Title: scarb2a (Lysosome membrane protein 2a) in Danio rerio

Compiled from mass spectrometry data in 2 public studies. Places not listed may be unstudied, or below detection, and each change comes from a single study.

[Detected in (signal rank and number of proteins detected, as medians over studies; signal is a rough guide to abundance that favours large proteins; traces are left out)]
- PAC2 cells; no. 650 of 6400 (1 study)
- liver; no. 1700 of 5200 (1 study)

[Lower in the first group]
- zebrafish PAC2 embryonic cell line cultured cells | day 18 (early stationary phase) vs day 7 (mid-exponential phase) | 1.8-fold (n=3)